# PA1810 Probable binding protein component of ABC transporter in Pseudomonas aeruginosa

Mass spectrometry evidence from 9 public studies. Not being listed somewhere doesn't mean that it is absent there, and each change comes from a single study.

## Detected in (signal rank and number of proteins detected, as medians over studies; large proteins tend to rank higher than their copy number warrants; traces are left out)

* cultured cells (Pseudomonas aeruginosa with Pseudomonas phage WCHPA-P1) | no. 500 of 3400 (1 study)
* cultured cells | no. 1300 of 3300 (7 studies, 720 to 1600)
* cultured cells (Pseudomonas aeruginosa with Pseudomonas phage phiKZ) | no. 1300 of 3000 (2 studies, 1000 to 1600)

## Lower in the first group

* Pseudomonas aeruginosa clinical isolate LESB58 grown in cation-adjusted Mueller-Hinton broth | piperacillin (4 h) vs untreated 4 h control | 1.6× (n=4)
* Pseudomonas aeruginosa cultured in LB medium to early stationary phase | oxaborole-resistant mutant 10 vs wild type | 1.7× (n=4)
* Pseudomonas aeruginosa cultured in LB medium to early stationary phase | oxaborole-resistant mutant 11 vs wild type | 1.6× (n=4)